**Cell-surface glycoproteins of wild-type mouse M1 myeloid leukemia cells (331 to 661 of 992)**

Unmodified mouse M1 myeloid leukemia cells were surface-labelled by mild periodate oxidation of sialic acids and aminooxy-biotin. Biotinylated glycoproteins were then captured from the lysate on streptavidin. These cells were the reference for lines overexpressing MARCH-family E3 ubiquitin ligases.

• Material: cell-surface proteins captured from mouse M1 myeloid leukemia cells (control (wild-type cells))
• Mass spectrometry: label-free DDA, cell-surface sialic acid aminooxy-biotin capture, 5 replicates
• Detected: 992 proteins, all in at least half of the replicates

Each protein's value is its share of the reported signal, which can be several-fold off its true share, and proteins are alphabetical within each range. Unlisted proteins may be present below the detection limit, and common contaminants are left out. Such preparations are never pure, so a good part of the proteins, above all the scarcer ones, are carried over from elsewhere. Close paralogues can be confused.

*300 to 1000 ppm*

| Gene name | Name |
| --- | --- |
| Clec12a | C-type lectin domain family 12 member A |
| Hsd17b4 | Peroxisomal multifunctional enzyme type 2 |
| Il3ra | Interleukin-3 receptor subunit alpha |
| Lrpap1 | Alpha-2-macroglobulin receptor-associated protein |
| Ssrp1 | FACT complex subunit SSRP1 |
| Tgfbr1 | TGF-beta receptor type-1 |
| Trap1 | Heat shock protein 75 kDa, mitochondrial |
| Tufm | Elongation factor Tu, mitochondrial |

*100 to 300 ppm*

| Gene | Protein |
| --- | --- |
| Aars1 | Alanine--tRNA ligase, cytoplasmic |
| Abca2 | ATP-binding cassette sub-family A member 2 |
| Acvr1b | Activin receptor type-1B |
| Adpgk | ADP-dependent glucokinase |
| Adsl | Adenylosuccinate lyase |
| Agk | Acylglycerol kinase, mitochondrial |
| Ahsa1 | Activator of 90 kDa heat shock protein ATPase homolog 1 |
| Ak2 | Adenylate kinase 2, mitochondrial |
| Ap2b1 | AP-2 complex subunit beta |
| Apbb1ip | Amyloid beta A4 precursor protein-binding family B member 1-interacting protein |
| Apool | MICOS complex subunit Mic27 |
| Arglu1 | Arginine and glutamate-rich protein 1 |
| Arhgef2 | Rho guanine nucleotide exchange factor 2 |
| Atp5f1a | ATP synthase F(1) complex subunit alpha, mitochondrial |
| Atp5f1b | ATP synthase F(1) complex catalytic subunit beta, mitochondrial |
| Atp6ap1 | V-type proton ATPase subunit S1 |
| Atp6v0a1 | V-type proton ATPase 116 kDa subunit a 1 |
| B4galnt1 | Beta-1,4 N-acetylgalactosaminyltransferase 1 |
| B4gat1 | Beta-1,4-glucuronyltransferase 1 |
| Birc6 | Dual E2 ubiquitin-conjugating enzyme/E3 ubiquitin-protein ligase BIRC6 |
| Btla | B- and T-lymphocyte attenuator |
| Bzw1 | eIF5-mimic protein 2 |
| Cadm4 | Cell adhesion molecule 4 |
| Calhm2 | Calcium homeostasis modulator protein 2 |
| Calr | Calreticulin |
| Cct4 | T-complex protein 1 subunit delta |
| Cct5 | T-complex protein 1 subunit epsilon |
| Cct7 | T-complex protein 1 subunit eta |
| Cct8 | T-complex protein 1 subunit theta |
| Cd200r5 | Cell surface glycoprotein CD200 receptor 5 |
| Cd28 | T-cell-specific surface glycoprotein CD28 |
| Cdh17 | Cadherin-17 |
| Cemip2 | Cell surface hyaluronidase |
| Chordc1 | Cysteine and histidine-rich domain-containing protein 1 |
| Clic1 | Chloride intracellular channel protein 1 |
| Cnpy3 | Protein canopy homolog 3 |
| Colgalt1 | Procollagen galactosyltransferase 1 |
| Copb1 | Coatomer subunit beta |
| Copg1 | Coatomer subunit gamma-1 |
| COX2 | Cytochrome c oxidase subunit 2 |
| Cox5a | Cytochrome c oxidase subunit 5A, mitochondrial |
| Cr2 | Complement receptor type 2 |
| Ctsd | Cathepsin D |
| Cyfip1 | Cytoplasmic FMR1-interacting protein 1 |
| Cysltr1 | Cysteinyl leukotriene receptor 1 |
| D17H6S56E-5 | DNA segment, Chr 17, human D6S56E 5 |
| Dcbld1 | Discoidin, CUB and LCCL domain-containing protein 1 |
| Dhcr24 | Delta(24)-sterol reductase |
| Dhx15 | ATP-dependent RNA helicase DHX15 |
| Dhx8 | ATP-dependent RNA helicase DHX8 |
| Dkc1 | H/ACA ribonucleoprotein complex subunit DKC1 |
| Dld | Dihydrolipoyl dehydrogenase, mitochondrial |
| Dlg1 | Disks large homolog 1 |
| Dnajc7 | DnaJ homolog subfamily C member 7 |
| Dock10 | Dedicator of cytokinesis protein 10 |
| Dock2 | Dedicator of cytokinesis protein 2 |
| Edem1 | ER degradation-enhancing alpha-mannosidase-like protein 1 |
| Eef1b | Elongation factor 1-beta |
| Eef1d | Elongation factor 1-delta |
| Eef1g | Elongation factor 1-gamma |
| Efcab14 | EF-hand calcium-binding domain-containing protein 14 |
| Eif5a/Eif5a2 | Eukaryotic translation initiation factor 5A-1 |
| Elmo1 | Engulfment and cell motility protein 1 |
| Eno1 | Alpha-enolase |
| Ergic1 | Endoplasmic reticulum-Golgi intermediate compartment protein 1 |
| Ergic2 | Endoplasmic reticulum-Golgi intermediate compartment protein 2 |
| Ergic3 | Endoplasmic reticulum-Golgi intermediate compartment protein 3 |
| Ermp1 | Endoplasmic reticulum metallopeptidase 1 |
| Ero1a | ERO1-like protein alpha |
| Ero1b | ERO1-like protein beta |
| Fam3c | Protein FAM3C |
| Fas | Tumor necrosis factor receptor superfamily member 6 |
| Fcer1g | High affinity immunoglobulin epsilon receptor subunit gamma |
| Fcgr2 | Low affinity immunoglobulin gamma Fc region receptor II |
| Fcrl1 | Fc receptor-like protein 1 |
| Fdps | Farnesyl pyrophosphate synthase |
| Ffar2 | Free fatty acid receptor 2 |
| Fip1l1 | Pre-mRNA 3'-end-processing factor FIP1 |
| Flna | Filamin-A |
| Flvcr1 | Choline/ethanolamine transporter FLVCR1 |
| Fzd2 | Frizzled-2 |
| Gaa | Lysosomal alpha-glucosidase |
| Gba1 | Lysosomal acid glucosylceramidase |
| Ggt1 | Glutathione hydrolase 1 proenzyme |
| Glud1 | Glutamate dehydrogenase 1, mitochondrial |
| Gnai2 | Guanine nucleotide-binding protein G(i) subunit alpha-2 |
| Gnai3 | Guanine nucleotide-binding protein G(i) subunit alpha-3 |
| Gnb2 | Guanine nucleotide-binding protein G(I)/G(S)/G(T) subunit beta-2 |
| Gnptab | N-acetylglucosamine-1-phosphotransferase subunits alpha/beta |
| Golm1 | Golgi membrane protein 1 |
| Gpr108 | Protein GPR108 |
| Gpr180 | Integral membrane protein GPR180 |
| Gusb | Beta-glucuronidase |
| Hacd3 | Very-long-chain (3R)-3-hydroxyacyl-CoA dehydratase 3 |
| Hadhb | Trifunctional enzyme subunit beta, mitochondrial |
| Havcr2 | Hepatitis A virus cellular receptor 2 homolog |
| Hide1 | Protein HIDE1 |
| Hk2 | Hexokinase-2 |
| Hm13 | Signal peptide peptidase |
| Hnrnpk | Heterogeneous nuclear ribonucleoprotein K |
| Hnrnpm | Heterogeneous nuclear ribonucleoprotein M |
| Hyal2 | Hyaluronidase-2 |
| Icoslg | ICOS ligand |
| Ifnar1 | Interferon alpha/beta receptor 1 |
| Il10ra | Interleukin-10 receptor subunit alpha |
| Il7r | Interleukin-7 receptor subunit alpha |
| Iqgap1 | Ras GTPase-activating-like protein IQGAP1 |
| Kcna3 | Potassium voltage-gated channel subfamily A member 3 |
| Lbr | Delta(14)-sterol reductase LBR |
| Lcp1 | Plastin-2 |
| Ldha | L-lactate dehydrogenase A chain |
| Lgals1 | Galectin-1 |
| Lgals3bp | Galectin-3-binding protein |
| Llgl1 | Lethal(2) giant larvae protein homolog 1 |
| Lman1 | Protein ERGIC-53 |
| Lmbrd2 | G-protein coupled receptor-associated protein LMBRD2 |
| Lpar6 | Lysophosphatidic acid receptor 6 |
| Lrfn1 | Leucine-rich repeat and fibronectin type III domain-containing protein 1 |
| Lrp5 | Low-density lipoprotein receptor-related protein 5 |
| Lrpprc | Leucine-rich PPR motif-containing protein, mitochondrial |
| Lrrc8b | Volume-regulated anion channel subunit LRRC8B |
| Man1a1 | Mannosyl-oligosaccharide 1,2-alpha-mannosidase IA |
| Man1a2 | Mannosyl-oligosaccharide 1,2-alpha-mannosidase IB |
| Man2a2 | Alpha-mannosidase 2x |
| Man2b1 | Lysosomal alpha-mannosidase |
| Manba | Beta-mannosidase |
| Mccc2 | Methylcrotonoyl-CoA carboxylase beta chain, mitochondrial |
| Mcm5 | DNA replication licensing factor MCM5 |
| Met | Hepatocyte growth factor receptor |
| Mfsd6 | Major facilitator superfamily domain-containing protein 6 |
| Mgat5 | Alpha-1,6-mannosylglycoprotein 6-beta-N-acetylglucosaminyltransferase A |
| Mpzl1 | Myelin protein zero-like protein 1 |
| Msto1 | Protein misato homolog 1 |
| Mtch2 | Mitochondrial carrier homolog 2 |
| Mthfd1l | Monofunctional C1-tetrahydrofolate synthase, mitochondrial |
| Mtx1 | Metaxin-1 |
| Ncapd2 | Condensin complex subunit 1 |
| Ndufs1 | NADH-ubiquinone oxidoreductase 75 kDa subunit, mitochondrial |
| Nherf1 | Na(+)/H(+) exchange regulatory cofactor NHE-RF1 |
| Nolc1 | Nucleolar and coiled-body phosphoprotein 1 |
| Nop58 | Nucleolar protein 58 |
| Npm1 | Nucleophosmin |
| Orai3 | Protein orai-3 |
| P2ry14 | P2Y purinoceptor 14 |
| P4ha1 | Prolyl 4-hydroxylase subunit alpha-1 |
| Pals2 | Protein PALS2 |
| Panx1 | Pannexin-1 |
| Park7 | Parkinson disease protein 7 homolog |
| Parp1 | Poly [ADP-ribose] polymerase 1 |
| Pcbp1 | Poly(rC)-binding protein 1 |
| Pcbp2 | Poly(rC)-binding protein 2 |
| Pcna | Proliferating cell nuclear antigen |
| Pdcd1 | Programmed cell death protein 1 |
| Pfkl | ATP-dependent 6-phosphofructokinase, liver type |
| Piezo1 | Piezo-type mechanosensitive ion channel component 1 |
| Plcg2 | 1-phosphatidylinositol 4,5-bisphosphate phosphodiesterase gamma-2 |
| Plcl2 | Inactive phospholipase C-like protein 2 |
| Poglut2 | Protein O-glucosyltransferase 2 |
| Ppa1 | Inorganic pyrophosphatase |
| Ppig | Peptidyl-prolyl cis-trans isomerase G |
| Ppil4 | Peptidyl-prolyl cis-trans isomerase-like 4 |
| Ppp2r2a | Serine/threonine-protein phosphatase 2A 55 kDa regulatory subunit B alpha isoform |
| Prcp | Lysosomal Pro-X carboxypeptidase |
| Prdx3 | Thioredoxin-dependent peroxide reductase, mitochondrial |
| Prp4k | Serine/threonine-protein kinase PRP4 homolog |
| Prpf38a | Pre-mRNA-splicing factor 38A |
| Prpf38b | Pre-mRNA-splicing factor 38B |
| Psap | Prosaposin |
| Psmd3 | 26S proteasome non-ATPase regulatory subunit 3 |
| Psme1 | Proteasome activator complex subunit 1 |
| Ptgir | Prostacyclin receptor |
| Pttg1ip | Pituitary tumor-transforming gene 1 protein-interacting protein |
| Q8C708 | Transmembrane protein C16orf54 homolog |
| Rab35 | Ras-related protein Rab-35 |
| Rab5c | Ras-related protein Rab-5C |
| Ramp1 | Receptor activity-modifying protein 1 |
| Ran/Rasl2-9 | GTP-binding nuclear protein Ran |
| Rap1a/Rap1b | Ras-related protein Rap-1A |
| Rer1 | Protein RER1 |
| Rftn1 | Raftlin |
| Rhog | Rho-related GTP-binding protein RhoG |
| Rnf130 | E3 ubiquitin-protein ligase RNF130 |
| Rnh1 | Ribonuclease inhibitor |
| Rps12 | Small ribosomal subunit protein eS12 |
| Sacm1l | Phosphatidylinositol-3-phosphatase SAC1 |
| Sae1 | SUMO-activating enzyme subunit 1 |
| Sart1 | U4/U6.U5 tri-snRNP-associated protein 1 |
| Scarb2 | Lysosome membrane protein 2 |
| Scart2 | SCART2 splice variant B |
| Scp2 | Sterol carrier protein 2 |
| Sdf2l1 | Stromal cell-derived factor 2-like protein 1 |
| Sel1l | Protein sel-1 homolog 1 |
| Sema4c | Semaphorin-4C |
| Sema6b | Semaphorin-6B |
| Serinc1 | Serine incorporator 1 |
| Sf3b1 | Splicing factor 3B subunit 1 |
| Sfpq | Splicing factor, proline- and glutamine-rich |
| Sfswap | Splicing factor, suppressor of white-apricot homolog |
| Sfxn1 | Sideroflexin-1 |
| Shmt2 | Serine hydroxymethyltransferase, mitochondrial |
| Sigirr | Single Ig IL-1-related receptor |
| Sil1 | Nucleotide exchange factor SIL1 |
| Slc11a2 | Natural resistance-associated macrophage protein 2 |
| Slc12a4 | Solute carrier family 12 member 4 |
| Slc15a4 | Solute carrier family 15 member 4 |
| Slc19a1 | Reduced folate transporter |
| Slc23a2 | Solute carrier family 23 member 2 |
| Slc25a4 | ADP/ATP translocase 1 |
| Slc26a2 | Sulfate transporter |
| Slc28a2 | Sodium/nucleoside cotransporter 2 |
| Slc2a9 | Solute carrier family 2, facilitated glucose transporter member 9 |
| Slc35g1 | Solute carrier family 35 member G1 |
| Slc38a10 | Solute carrier family 38 member 10 |
| Slc43a2 | Large neutral amino acids transporter small subunit 4 |
| Slc45a4 | Solute carrier family 45 member 4 |
| Slc9a9 | Sodium/hydrogen exchanger 9 |
| Snx27 | Sorting nexin-27 |
| Sort1 | Sortilin |
| Spcs3 | Signal peptidase complex subunit 3 |
| Srrm1 | Serine/arginine repetitive matrix protein 1 |
| Srrm2 | Serine/arginine repetitive matrix protein 2 |
| Stt3a | Dolichyl-diphosphooligosaccharide--protein glycosyltransferase subunit STT3A |
| Stt3b | Dolichyl-diphosphooligosaccharide--protein glycosyltransferase subunit STT3B |
| Stxbp3 | Syntaxin-binding protein 3 |
| Supt16h | FACT complex subunit SPT16 |
| Surf4 | Surfeit locus protein 4 |
| Susd1 | Sushi domain containing 1 |
| Tbcd | Tubulin-specific chaperone D |
| Tcp1 | T-complex protein 1 subunit alpha |
| Tecr | Very-long-chain enoyl-CoA reductase |
| Timm44 | Mitochondrial import inner membrane translocase subunit TIM44 |
| Tlr4 | Toll-like receptor 4 |
| Tm7sf3 | Transmembrane 7 superfamily member 3 |
| Tm9sf2 | Transmembrane 9 superfamily member 2 |
| Tm9sf3 | Transmembrane 9 superfamily member 3 |
| Tm9sf5 | Transmembrane 9 superfamily member |
| Tmed1 | Transmembrane emp24 domain-containing protein 1 |
| Tmed4 | Transmembrane emp24 domain-containing protein 4 |
| Tmem119 | Transmembrane protein 119 |
| Tmem181a | Transmembrane protein 181A |
| Tmem184b | Transmembrane protein 184B |
| Tmem237 | Transmembrane protein 237 |
| Tmem248 | Transmembrane protein 248 |
| Tnfrsf14 | Herpes virus entry mediator |
| Tnfrsf1a | Tumor necrosis factor receptor superfamily member 1A |
| Tnfrsf1b | Tumor necrosis factor receptor superfamily member 1B |
| Tnfrsf26 | Tumor necrosis factor receptor superfamily member 26 |
| Tnpo3 | Transportin-3 |
| Tomm40 | Mitochondrial import receptor subunit TOM40 homolog |
| Tomm70 | Mitochondrial import receptor subunit TOM70 |
| Tor1aip1 | Torsin-1A-interacting protein 1 |
| Tpcn1 | Two pore calcium channel protein 1 |
| Tpi1 | Triosephosphate isomerase |
| Tspan13 | Tetraspanin-13 |
| Tspan14 | Tetraspanin-14 |
| Ttyh3 | Protein tweety homolog 3 |
| Tubb4b/Tubb4a | Tubulin beta-4B chain |
| Txndc15 | Thioredoxin domain-containing protein 15 |
| Txndc5 | Thioredoxin domain-containing protein 5 |
| Uba1 | Ubiquitin-like modifier-activating enzyme 1 |
| Vamp3 | Vesicle-associated membrane protein 3 |
| Vdac2 | Non-selective voltage-gated ion channel VDAC2 |
| Vdac3 | Non-selective voltage-gated ion channel VDAC3 |
| Vps35 | Vacuolar protein sorting-associated protein 35 |
| Xpo7 | Exportin-7 |
| Ywhaq | 14-3-3 protein theta |
| Ywhaz | 14-3-3 protein zeta/delta |
| Zranb2 | Zinc finger Ran-binding domain-containing protein 2 |

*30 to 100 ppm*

| Gene name | Name |
| --- | --- |
| Abcg2 | Broad substrate specificity ATP-binding cassette transporter ABCG2 |
| Acly | ATP-citrate synthase |
| Aldh18a1 | Delta-1-pyrroline-5-carboxylate synthase |
| Atp6v1h | V-type proton ATPase subunit H |
| B3galt6 | Beta-1,3-galactosyltransferase 6 |
| Ccnl1 | Cyclin-L1 |
| Clcn5 | H(+)/Cl(-) exchange transporter 5 |
| Clptm1l | Lipid scramblase CLPTM1L |
| Cnp | 2',3'-cyclic-nucleotide 3'-phosphodiesterase |
| Ctps1 | CTP synthase 1 |
| Cyb5b | Cytochrome b5 type B |
| Cyp51a1 | Lanosterol 14-alpha demethylase |
| Dgcr2 | Integral membrane protein DGCR2/IDD |
| Disp1 | Protein dispatched homolog 1 |
| Dnajb11 | DnaJ homolog subfamily B member 11 |
| Dnajc10 | DnaJ homolog subfamily C member 10 |
| Eci1 | Enoyl-CoA delta isomerase 1, mitochondrial |
| Edem2 | ER degradation-enhancing alpha-mannosidase-like protein 2 |
| Eif5 | Eukaryotic translation initiation factor 5 |
| Entpd6 | Ectonucleoside triphosphate diphosphohydrolase 6 |
| Etfdh | Electron transfer flavoprotein-ubiquinone oxidoreductase, mitochondrial |
| Fam3a | Protein FAM3A |
| Ggt5 | Glutathione hydrolase 5 proenzyme |
| Glce | D-glucuronyl C5-epimerase |
| Gnb1 | Guanine nucleotide-binding protein G(I)/G(S)/G(T) subunit beta-1 |
| Gpr84 | G-protein coupled receptor 84 |
| Iars2 | Isoleucine--tRNA ligase, mitochondrial |
| Idh3b | Isocitrate dehydrogenase |
| Il6ra | Interleukin-6 receptor subunit alpha |
| Lamc1 | Laminin subunit gamma-1 |
| Mpp1 | 55 kDa erythrocyte membrane protein |
| Mrpl12 | Large ribosomal subunit protein bL12m |
| Nop56 | Nucleolar protein 56 |
| Npc1 | NPC intracellular cholesterol transporter 1 |
| Paics | Bifunctional phosphoribosylaminoimidazole carboxylase/phosphoribosylaminoimidazole succinocarboxamide synthetase |
| Pcdhgb5 | Protocadherin gamma B5 |
| Pdcd6ip | Programmed cell death 6-interacting protein |
| Pgk1 | Phosphoglycerate kinase 1 |
| Pigs | GPI-anchor transamidase component PIGS |
| Pigt | GPI-anchor transamidase component PIGT |
| Poglut1 | Protein O-glucosyltransferase 1 |
| Ppa2 | Inorganic pyrophosphatase 2, mitochondrial |
| Ptch1 | Protein patched homolog 1 |
| Rsrc1 | Serine/Arginine-related protein 53 |
| Rtn3 | Reticulon-3 |
| Sec61b | Protein transport protein Sec61 subunit beta |
| Slc25a12 | Electrogenic aspartate/glutamate antiporter SLC25A12, mitochondrial |
| Stip1 | Stress-induced-phosphoprotein 1 |
| Tgoln1/Tgoln2 | Trans-Golgi network integral membrane protein 1 |
| Tmem106b | Transmembrane protein 106B |
| Tmem63a | Mechanosensitive cation channel TMEM63A |
| Tpp2 | Tripeptidyl-peptidase 2 |
| Tyk2 | Non-receptor tyrosine-protein kinase TYK2 |
| Uxs1 | UDP-glucuronic acid decarboxylase 1 |
| Xpo4 | Exportin-4 |